**Bos taurus CSNK2A2 (Casein kinase II subunit alpha')**

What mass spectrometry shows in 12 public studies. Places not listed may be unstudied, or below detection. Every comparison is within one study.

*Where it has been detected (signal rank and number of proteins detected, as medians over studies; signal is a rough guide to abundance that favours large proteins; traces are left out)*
  sperm; #430 of 1700 (3 studies, 410 to 470)
  8-12 cell embryo; #800 of 1600 (1 study)
  granulosa cells; #1700 of 4100 (1 study)
  4-6 cell embryo; #1100 of 1600 (1 study)
  blastocyst; #1200 of 2200 (2 studies, 1100 to 1400)
  myoblasts; #1900 of 4800 (1 study)
  submandibular gland; #1600 of 3100 (1 study)
  anterior pituitary; #2100 of 3800 (1 study)
  MDBK cells; #2100 of 3100 (1 study)
  MDBK cells (Bos taurus with Caprine alphaherpesvirus 1); #2200 of 3100 (1 study)
  kidney; #3000 of 5200 (1 study)
  testis; #3000 of 4400 (1 study)